1700025G04Rik – Uncharacterized protein C1orf21 homolog, Mus musculus

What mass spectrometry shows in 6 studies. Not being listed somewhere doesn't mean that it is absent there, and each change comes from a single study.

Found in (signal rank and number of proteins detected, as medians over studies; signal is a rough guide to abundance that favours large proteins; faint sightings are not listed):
quadriceps muscle — rank 1300 of 3100 (1 study)
intestine — rank 4800 of 8000 (1 study)
brain — rank 4600 of 6700 (1 study)
cortical neurons — rank 5300 of 8600 (1 study)

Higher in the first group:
FACS-sorted blood progenitor cells from mice; GATA-2 -77 enhancer mutant vs wild type: 5x (n=3)
quiescent primary lung fibroblasts from mice, grown to confluence in culture; 450 mOsm/l medium vs 350 mOsm/l control, both at 37 °C: 1.3x (n=2)

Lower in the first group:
primary cortical neurons cultured from E16.5 C57BL/6 mouse embryos; NMDA-induced chemical LTD vs untreated: 1.8x (n=4)
cranial motor neurons induced from mouse embryonic stem cells; cyclopiazonic acid (36 h) vs untreated: 1.8x (n=2)

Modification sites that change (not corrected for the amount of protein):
S95 phosphorylation (Q8K207): quiescent primary lung fibroblasts from mice, grown to confluence in culture; 450 mOsm/l medium vs 350 mOsm/l control, both at 37 °C: 1.5x higher (n=2)
T121 phosphorylation (Q8K207): quiescent primary lung fibroblasts from mice, grown to confluence in culture; 450 mOsm/l medium vs 350 mOsm/l control, both at 37 °C: 1.4x higher (n=2)